# Proteome of human HCT116 cells with endogenously tagged SPATA5 after short DMSO treatment (1 to 304 of 5475)

These are HCT116 colorectal carcinoma cells in which the endogenous SPATA5 gene was fused to the FKBP12F36V degron tag. Adding the dTAG-V1 degrader to such cells triggers rapid degradation of SPATA5, a subunit of the 55LCC ribosome-maturation complex. The cells measured here received only the DMSO solvent for six hours and act as the untreated reference.

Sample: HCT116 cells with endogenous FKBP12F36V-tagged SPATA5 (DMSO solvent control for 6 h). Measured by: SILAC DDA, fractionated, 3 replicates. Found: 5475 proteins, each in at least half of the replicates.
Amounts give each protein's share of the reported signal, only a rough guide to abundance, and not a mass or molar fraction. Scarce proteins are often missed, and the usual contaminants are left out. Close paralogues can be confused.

1. KRT8 (Keratin, type II cytoskeletal 8)  17000 ppm
2. ACTG1 (Actin, cytoplasmic 2)  16000 ppm
3. KRT18 (Keratin, type I cytoskeletal 18)  11000 ppm
4. AHNAK (Neuroblast differentiation-associated protein AHNAK)  9200 ppm
5. PLEC (Plectin)  8900 ppm
6. ANXA2 (Annexin A2)  8100 ppm
7. KRT19 (Keratin, type I cytoskeletal 19)  7500 ppm
8. HSPD1 (60 kDa heat shock protein, mitochondrial)  7400 ppm
9. FASN (Fatty acid synthase)  7300 ppm
10. HSP90AB1 (Heat shock protein HSP 90-beta)  7100 ppm
11. PKM (Pyruvate kinase PKM)  6600 ppm
12. EZR (Ezrin)  6000 ppm
13. NCL (Nucleolin)  5500 ppm
14. TUBA1B (Tubulin alpha-1B chain)  5300 ppm
15. FLNB (Filamin-B)  5200 ppm
16. EEF1A1/EEF1A1P5 (Elongation factor 1-alpha 1)  5100 ppm
17. ENO1 (Alpha-enolase)  5000 ppm
18. FLNA (Filamin-A)  4800 ppm
19. EEF2 (Elongation factor 2)  4700 ppm
20. LMNA (Prelamin-A/C)  4600 ppm
21. MDH2 (Malate dehydrogenase, mitochondrial)  4400 ppm
22. H2AX/H2AC1 (Histone H2AX)  4200 ppm
23. HSPA9 (Stress-70 protein, mitochondrial)  4000 ppm
24. NPM1 (Nucleophosmin)  3900 ppm
25. HSPA8 (Heat shock cognate 71 kDa protein)  3900 ppm
26. HNRNPA2B1 (Heterogeneous nuclear ribonucleoproteins A2/B1)  3800 ppm
27. PRKDC (DNA-dependent protein kinase catalytic subunit)  3800 ppm
28. MYH9 (Myosin-9)  3700 ppm
29. TUBB2A/TUBB2B (Tubulin beta-2A chain)  3700 ppm
30. ANXA1 (Annexin A1)  3700 ppm
31. PGK1 (Phosphoglycerate kinase 1)  3700 ppm
32. GAPDH (Glyceraldehyde-3-phosphate dehydrogenase)  3500 ppm
33. TUFM (Elongation factor Tu, mitochondrial)  3300 ppm
34. H4C1 (Histone H4)  3300 ppm
35. PPIA (Peptidyl-prolyl cis-trans isomerase A)  3300 ppm
36. LRPPRC (Leucine-rich PPR motif-containing protein, mitochondrial)  3200 ppm
37. H2BC12 (Histone H2B type 1-K)  3200 ppm
38. ALDOA (Fructose-bisphosphate aldolase A)  3200 ppm
39. PRDX1 (Peroxiredoxin-1)  3200 ppm
40. HNRNPM (Heterogeneous nuclear ribonucleoprotein M)  3100 ppm
41. TKT (Transketolase)  3100 ppm
42. CCT2 (T-complex protein 1 subunit beta)  2900 ppm
43. ATP5F1A (ATP synthase F(1) complex subunit alpha, mitochondrial)  2900 ppm
44. YWHAE (14-3-3 protein epsilon)  2900 ppm
45. ACTN4 (Alpha-actinin-4)  2800 ppm
46. HSPA5 (Endoplasmic reticulum chaperone BiP)  2700 ppm
47. HNRNPU (Heterogeneous nuclear ribonucleoprotein U)  2700 ppm
48. HNRNPK (Heterogeneous nuclear ribonucleoprotein K)  2700 ppm
49. CFL1 (Cofilin-1)  2700 ppm
50. ATP5F1B (ATP synthase F(1) complex subunit beta, mitochondrial)  2600 ppm
51. LDHB (L-lactate dehydrogenase B chain)  2600 ppm
52. HSP90AA1 (Heat shock protein HSP 90-alpha)  2500 ppm
53. HSPA1B/HSPA1A (Heat shock 70 kDa protein 1B)  2500 ppm
54. XRCC6 (X-ray repair cross-complementing protein 6)  2500 ppm
55. SFN (14-3-3 protein sigma)  2500 ppm
56. LDHA (L-lactate dehydrogenase A chain)  2400 ppm
57. EEF1G (Elongation factor 1-gamma)  2400 ppm
58. CSE1L (Exportin-2)  2300 ppm
59. P4HB (Protein disulfide-isomerase)  2300 ppm
60. EIF5A/EIF5AL1 (Eukaryotic translation initiation factor 5A-1)  2300 ppm
61. HSPE1 (10 kDa heat shock protein, mitochondrial)  2200 ppm
62. TPI1 (Triosephosphate isomerase)  2200 ppm
63. STIP1 (Stress-induced-phosphoprotein 1)  2200 ppm
64. YWHAZ (14-3-3 protein zeta/delta)  2200 ppm
65. CCT3 (T-complex protein 1 subunit gamma)  2100 ppm
66. CCT5 (T-complex protein 1 subunit epsilon)  2100 ppm
67. NME2 (Nucleoside diphosphate kinase B)  2100 ppm
68. HSP90B1 (Endoplasmin)  2100 ppm
69. PDIA3 (Protein disulfide-isomerase A3)  2100 ppm
70. AKAP12 (A-kinase anchor protein 12)  2100 ppm
71. CLTC (Clathrin heavy chain 1)  2100 ppm
72. S100A6 (Protein S100-A6)  2000 ppm
73. H1-4 (Histone H1.4)  2000 ppm
74. VCP (Transitional endoplasmic reticulum ATPase)  2000 ppm
75. RPL6 (Large ribosomal subunit protein eL6)  2000 ppm
76. HNRNPA1 (Heterogeneous nuclear ribonucleoprotein A1)  1900 ppm
77. RPL4 (Large ribosomal subunit protein uL4)  1900 ppm
78. TRIM28 (Transcription intermediary factor 1-beta)  1900 ppm
79. FLNC (Filamin-C)  1900 ppm
80. H3-7 (Histone H3-7)  1900 ppm
81. CCT4 (T-complex protein 1 subunit delta)  1900 ppm
82. CPOX (Oxygen-dependent coproporphyrinogen-III oxidase, mitochondrial)  1800 ppm
83. RPLP0/RPLP0P6 (Large ribosomal subunit protein uL10)  1800 ppm
84. EIF3A (Eukaryotic translation initiation factor 3 subunit A)  1800 ppm
85. SFPQ (Splicing factor, proline- and glutamine-rich)  1700 ppm
86. PARP1 (Poly [ADP-ribose] polymerase 1)  1700 ppm
87. ACLY (ATP-citrate synthase)  1700 ppm
88. DYNC1H1 (Cytoplasmic dynein 1 heavy chain 1)  1700 ppm
89. DHX9 (ATP-dependent RNA helicase A)  1700 ppm
90. HSPA4 (Heat shock 70 kDa protein 4)  1700 ppm
91. CCT8 (T-complex protein 1 subunit theta)  1600 ppm
92. XRCC5 (X-ray repair cross-complementing protein 5)  1600 ppm
93. RPS4X (Small ribosomal subunit protein eS4, X isoform)  1600 ppm
94. PTMA (Prothymosin alpha)  1600 ppm
95. SYNCRIP (Heterogeneous nuclear ribonucleoprotein Q)  1600 ppm
96. IMPDH2 (Inosine-5'-monophosphate dehydrogenase 2)  1600 ppm
97. PDIA4 (Protein disulfide-isomerase A4)  1600 ppm
98. ILF3 (Interleukin enhancer-binding factor 3)  1600 ppm
99. VCL (Vinculin)  1600 ppm
100. DDX5 (Probable ATP-dependent RNA helicase DDX5)  1600 ppm
101. GPI (Glucose-6-phosphate isomerase)  1600 ppm
102. KPNB1 (Importin subunit beta-1)  1600 ppm
103. ANXA5 (Annexin A5)  1600 ppm
104. GCN1 (Stalled ribosome sensor GCN1)  1600 ppm
105. GANAB (Neutral alpha-glucosidase AB)  1500 ppm
106. KHSRP (Far upstream element-binding protein 2)  1500 ppm
107. HNRNPD (Heterogeneous nuclear ribonucleoprotein D0)  1500 ppm
108. CCT6A (T-complex protein 1 subunit zeta)  1500 ppm
109. RPL3 (Large ribosomal subunit protein uL3)  1500 ppm
110. TPM3 (Tropomyosin 3)  1500 ppm
111. VARS1 (Valine--tRNA ligase)  1500 ppm
112. GART (Trifunctional purine biosynthetic protein adenosine-3)  1500 ppm
113. PPIB (Peptidyl-prolyl cis-trans isomerase B)  1400 ppm
114. SLC25A6 (ADP/ATP translocase 3)  1400 ppm
115. MATR3 (Matrin-3)  1400 ppm
116. DDX21 (Nucleolar RNA helicase 2)  1400 ppm
117. UBA1 (Ubiquitin-like modifier-activating enzyme 1)  1400 ppm
118. ACTN1 (Alpha-actinin-1)  1400 ppm
119. ATIC (Bifunctional purine biosynthesis protein ATIC)  1400 ppm
120. SERBP1 (SERPINE1 mRNA-binding protein 1)  1400 ppm
121. SPTAN1 (Spectrin alpha chain, non-erythrocytic 1)  1400 ppm
122. LONP1 (Lon protease homolog, mitochondrial)  1300 ppm
123. S100A4 (Protein S100-A4)  1300 ppm
124. CCT7 (T-complex protein 1 subunit eta)  1300 ppm
125. HMGB1 (High mobility group protein B1)  1300 ppm
126. ATP1A1 (Sodium/potassium-transporting ATPase subunit alpha-1)  1300 ppm
127. PA2G4 (Proliferation-associated protein 2G4)  1300 ppm
128. LRRC59 (Leucine-rich repeat-containing protein 59)  1300 ppm
129. RPL10A (Large ribosomal subunit protein uL1)  1300 ppm
130. SHMT2 (Serine hydroxymethyltransferase, mitochondrial)  1300 ppm
131. TUBB4B (Tubulin beta-4B chain)  1300 ppm
132. IQGAP1 (Ras GTPase-activating-like protein IQGAP1)  1300 ppm
133. FBL (rRNA 2'-O-methyltransferase fibrillarin)  1300 ppm
134. MTHFD1 (C-1-tetrahydrofolate synthase, cytoplasmic)  1300 ppm
135. MAP4 (Microtubule-associated protein 4)  1300 ppm
136. RPS3A (Small ribosomal subunit protein eS1)  1200 ppm
137. EPRS1 (Bifunctional glutamate/proline--tRNA ligase)  1200 ppm
138. HNRNPC (Heterogeneous nuclear ribonucleoprotein C)  1200 ppm
139. PABPC1/PABPC3 (Polyadenylate-binding protein 1)  1200 ppm
140. HNRNPA3 (Heterogeneous nuclear ribonucleoprotein A3)  1200 ppm
141. HYOU1 (Hypoxia up-regulated protein 1)  1200 ppm
142. SPTBN1 (Spectrin beta chain, non-erythrocytic 1)  1200 ppm
143. RUVBL2 (RuvB-like 2)  1200 ppm
144. AHCY (Adenosylhomocysteinase)  1200 ppm
145. TPR (Nucleoprotein TPR)  1200 ppm
146. RRBP1 (Ribosome-binding protein 1)  1200 ppm
147. RPS13 (Small ribosomal subunit protein uS15)  1200 ppm
148. RSL1D1 (Ribosomal L1 domain-containing protein 1)  1200 ppm
149. ANXA6 (Annexin A6)  1200 ppm
150. MSN (Moesin)  1200 ppm
151. PRDX6 (Peroxiredoxin-6)  1200 ppm
152. CKB (Creatine kinase B-type)  1200 ppm
153. NONO (Non-POU domain-containing octamer-binding protein)  1200 ppm
154. RPS5 (Small ribosomal subunit protein uS7)  1200 ppm
155. CANX (Calnexin)  1100 ppm
156. IMMT (MICOS complex subunit MIC60)  1100 ppm
157. HADHA (Trifunctional enzyme subunit alpha, mitochondrial)  1100 ppm
158. TOP1 (DNA topoisomerase 1)  1100 ppm
159. PARK7 (Parkinson disease protein 7)  1100 ppm
160. PSMD2 (26S proteasome non-ATPase regulatory subunit 2)  1100 ppm
161. RPL5 (Large ribosomal subunit protein uL18)  1100 ppm
162. PHB2 (Prohibitin-2)  1100 ppm
163. CTNNA1 (Catenin alpha-1)  1100 ppm
164. PPP2R1A (Serine/threonine-protein phosphatase 2A 65 kDa regulatory subunit A alpha isoform)  1100 ppm
165. TRAP1 (Heat shock protein 75 kDa, mitochondrial)  1100 ppm
166. RPS18 (Small ribosomal subunit protein uS13)  1100 ppm
167. PHB1 (Prohibitin 1)  1100 ppm
168. SNRNP200 (U5 small nuclear ribonucleoprotein 200 kDa helicase)  1100 ppm
169. LMNB2 (Lamin-B2)  1100 ppm
170. RPN1 (Dolichyl-diphosphooligosaccharide--protein glycosyltransferase subunit 1)  1100 ppm
171. FSCN1 (Fascin)  1100 ppm
172. PRDX2 (Peroxiredoxin-2)  1100 ppm
173. VDAC1 (Non-selective voltage-gated ion channel VDAC1)  1000 ppm
174. RPL18 (Large ribosomal subunit protein eL18)  1000 ppm
175. ANXA3 (Annexin A3)  1000 ppm
176. ETFA (Electron transfer flavoprotein subunit alpha, mitochondrial)  1000 ppm
177. RPS9 (Small ribosomal subunit protein uS4)  1000 ppm
178. PLIN3 (Perilipin-3)  1000 ppm
179. MTAP (S-methyl-5'-thioadenosine phosphorylase)  1000 ppm
180. PGAM1 (Phosphoglycerate mutase 1)  1000 ppm
181. PYGL (Glycogen phosphorylase, liver form)  1000 ppm
182. NPEPPS (Puromycin-sensitive aminopeptidase)  1000 ppm
183. PFKP (ATP-dependent 6-phosphofructokinase, platelet type)  990 ppm
184. NOP56 (Nucleolar protein 56)  990 ppm
185. EIF4A1 (Eukaryotic initiation factor 4A-I)  990 ppm
186. GARS1 (Glycine--tRNA ligase)  980 ppm
187. TLN1 (Talin-1)  980 ppm
188. GSTP1 (Glutathione S-transferase P)  980 ppm
189. AARS1 (Alanine--tRNA ligase, cytoplasmic)  980 ppm
190. DHX15 (ATP-dependent RNA helicase DHX15)  980 ppm
191. RPL17 (Large ribosomal subunit protein uL22)  970 ppm
192. TXN (Thioredoxin)  960 ppm
193. ALDH18A1 (Delta-1-pyrroline-5-carboxylate synthase)  950 ppm
194. RPS3 (Small ribosomal subunit protein uS3)  950 ppm
195. TMSB10 (Thymosin beta-10)  950 ppm
196. TCP1 (T-complex protein 1 subunit alpha)  940 ppm
197. DDX3X (ATP-dependent RNA helicase DDX3X)  930 ppm
198. RPL10 (Large ribosomal subunit protein uL16)  930 ppm
199. CALM3/CALM2/CALM1 (Calmodulin-3)  930 ppm
200. RAN (GTP-binding nuclear protein Ran)  920 ppm
201. HNRNPR (Heterogeneous nuclear ribonucleoprotein R)  910 ppm
202. HNRNPH1 (Heterogeneous nuclear ribonucleoprotein H)  910 ppm
203. RPL7 (Large ribosomal subunit protein uL30)  910 ppm
204. PAICS (Bifunctional phosphoribosylaminoimidazole carboxylase/phosphoribosylaminoimidazole succinocarboxamide synthetase)  910 ppm
205. SRSF1 (Serine/arginine-rich splicing factor 1)  910 ppm
206. RPLP2 (Large ribosomal subunit protein P2)  910 ppm
207. H2AZ2/H2AZ1 (Histone H2A.V)  900 ppm
208. RPS27A/UBC (Ubiquitin-ribosomal protein eS31 fusion protein)  900 ppm
209. PYCR1 (Pyrroline-5-carboxylate reductase 1, mitochondrial)  900 ppm
210. ACADVL (Very long-chain specific acyl-CoA dehydrogenase, mitochondrial)  890 ppm
211. RPS10-NUDT3 (Small ribosomal subunit protein eS10)  890 ppm
212. PHGDH (D-3-phosphoglycerate dehydrogenase)  890 ppm
213. CAND1 (Cullin-associated NEDD8-dissociated protein 1)  880 ppm
214. RPS20 (Small ribosomal subunit protein uS10)  880 ppm
215. G6PD (Glucose-6-phosphate 1-dehydrogenase)  870 ppm
216. PTBP1 (Polypyrimidine tract-binding protein 1)  870 ppm
217. IARS1 (Isoleucine--tRNA ligase, cytoplasmic)  870 ppm
218. DDX39B (Spliceosome RNA helicase DDX39B)  870 ppm
219. PCNA (Proliferating cell nuclear antigen)  870 ppm
220. CS (Citrate synthase, mitochondrial)  870 ppm
221. GOT2 (Aspartate aminotransferase, mitochondrial)  860 ppm
222. RARS1 (Arginine--tRNA ligase, cytoplasmic)  860 ppm
223. PGD (6-phosphogluconate dehydrogenase, decarboxylating)  850 ppm
224. RPL13 (Large ribosomal subunit protein eL13)  850 ppm
225. RPS2 (Small ribosomal subunit protein uS5)  850 ppm
226. HSPH1 (Heat shock protein 105 kDa)  840 ppm
227. LMNB1 (Lamin-B1)  840 ppm
228. SF3B1 (Splicing factor 3B subunit 1)  840 ppm
229. LGALS1 (Galectin-1)  840 ppm
230. VDAC2 (Non-selective voltage-gated ion channel VDAC2)  830 ppm
231. GRPEL1 (GrpE protein homolog 1, mitochondrial)  830 ppm
232. PSAT1 (Phosphoserine aminotransferase)  830 ppm
233. ACAT1 (Acetyl-CoA acetyltransferase, mitochondrial)  820 ppm
234. RPL31 (Large ribosomal subunit protein eL31)  820 ppm
235. RBMX (RNA-binding motif protein, X chromosome)  820 ppm
236. PSAP (Prosaposin)  820 ppm
237. FKBP4 (Peptidyl-prolyl cis-trans isomerase FKBP4)  820 ppm
238. PDCD6IP (Programmed cell death 6-interacting protein)  820 ppm
239. PRPF8 (Pre-mRNA-processing-splicing factor 8)  820 ppm
240. CAP1 (Adenylyl cyclase-associated protein 1)  810 ppm
241. ASNS (Asparagine synthetase [glutamine-hydrolyzing])  810 ppm
242. ABHD10 (Palmitoyl-protein thioesterase ABHD10, mitochondrial)  810 ppm
243. PRDX5 (Peroxiredoxin-5, mitochondrial)  810 ppm
244. LTA4H (Leukotriene A-4 hydrolase)  810 ppm
245. UQCRC1 (Cytochrome b-c1 complex subunit 1, mitochondrial)  810 ppm
246. IPO5 (Importin-5)  810 ppm
247. TALDO1 (Transaldolase)  800 ppm
248. RANBP2 (E3 SUMO-protein ligase RanBP2)  800 ppm
249. RUVBL1 (RuvB-like 1)  800 ppm
250. SRRM2 (Serine/arginine repetitive matrix protein 2)  800 ppm
251. PSMD1 (26S proteasome non-ATPase regulatory subunit 1)  790 ppm
252. PSMA7 (Proteasome subunit alpha type-7)  790 ppm
253. SLC2A1 (Solute carrier family 2, facilitated glucose transporter member 1)  780 ppm
254. EIF4G1 (Eukaryotic translation initiation factor 4 gamma 1)  780 ppm
255. PDCD11 (Protein RRP5 homolog)  770 ppm
256. SF3B2 (Splicing factor 3B subunit 2)  770 ppm
257. PRKCSH (Glucosidase 2 subunit beta)  770 ppm
258. RPL7A (Large ribosomal subunit protein eL8)  770 ppm
259. IGF2BP3 (Insulin-like growth factor 2 mRNA-binding protein 3)  760 ppm
260. KARS1 (Lysine--tRNA ligase)  760 ppm
261. HNRNPA0 (Heterogeneous nuclear ribonucleoprotein A0)  760 ppm
262. PFN1 (Profilin-1)  760 ppm
263. GOT1 (Aspartate aminotransferase, cytoplasmic)  760 ppm
264. RPL15 (Large ribosomal subunit protein eL15)  760 ppm
265. SEPTIN9 (Septin-9)  760 ppm
266. IDH1 (Isocitrate dehydrogenase [NADP] cytoplasmic)  760 ppm
267. YARS1 (Tyrosine--tRNA ligase, cytoplasmic)  760 ppm
268. NAP1L1 (Nucleosome assembly protein 1 like 1)  750 ppm
269. YWHAG (14-3-3 protein gamma)  750 ppm
270. RPSA (Small ribosomal subunit protein uS2)  740 ppm
271. LAP3 (Cytosol aminopeptidase)  740 ppm
272. EFTUD2 (116 kDa U5 small nuclear ribonucleoprotein component)  740 ppm
273. RPL19 (Large ribosomal subunit protein eL19)  740 ppm
274. IDH3A (Isocitrate dehydrogenase [NAD] subunit alpha, mitochondrial)  730 ppm
275. HADHB (Trifunctional enzyme subunit beta, mitochondrial)  730 ppm
276. RPL27A (Large ribosomal subunit protein uL15)  730 ppm
277. YWHAB (14-3-3 protein beta/alpha)  720 ppm
278. PPA1 (Inorganic pyrophosphatase)  720 ppm
279. EIF3B (Eukaryotic translation initiation factor 3 subunit B)  720 ppm
280. RPS14 (Small ribosomal subunit protein uS11)  720 ppm
281. NUDC (Nuclear migration protein nudC)  710 ppm
282. THRAP3 (Thyroid hormone receptor-associated protein 3)  710 ppm
283. OLA1 (Obg-like ATPase 1)  700 ppm
284. WDR1 (WD repeat-containing protein 1)  700 ppm
285. FARSB (Phenylalanine--tRNA ligase beta subunit)  700 ppm
286. PSMC1 (26S proteasome regulatory subunit 4)  700 ppm
287. G3BP1 (Ras GTPase-activating protein-binding protein 1)  690 ppm
288. NOP58 (Nucleolar protein 58)  690 ppm
289. PSMD11 (26S proteasome non-ATPase regulatory subunit 11)  690 ppm
290. HMGA1 (High mobility group protein HMG-I/HMG-Y)  690 ppm
291. ARHGDIA (Rho GDP-dissociation inhibitor 1)  690 ppm
292. GDI2 (Rab GDP dissociation inhibitor beta)  690 ppm
293. COX4I1 (Cytochrome c oxidase subunit 4 isoform 1, mitochondrial)  680 ppm
294. ELAVL1 (ELAV-like protein 1)  680 ppm
295. LETM1 (Mitochondrial proton/calcium exchanger protein)  680 ppm
296. HSD17B10 (3-hydroxyacyl-CoA dehydrogenase type-2)  680 ppm
297. KHDRBS1 (KH domain-containing, RNA-binding, signal transduction-associated protein 1)  680 ppm
298. COPG1 (Coatomer subunit gamma-1)  680 ppm
299. RPS6 (Small ribosomal subunit protein eS6)  680 ppm
300. RPS12 (Small ribosomal subunit protein eS12)  680 ppm
301. PSMA1 (Proteasome subunit alpha type-1)  680 ppm
302. CALR (Calreticulin)  670 ppm
303. DLD (Dihydrolipoyl dehydrogenase, mitochondrial)  670 ppm
304. ANP32A (Acidic leucine-rich nuclear phosphoprotein 32 family member A)  670 ppm

Keratins 8, 18 and 19 sit at the top alongside cytoplasmic actin, plectin and AHNAK, the profile of an epithelial carcinoma line. Glycolytic enzymes, mitochondrial chaperones and histones are also abundant.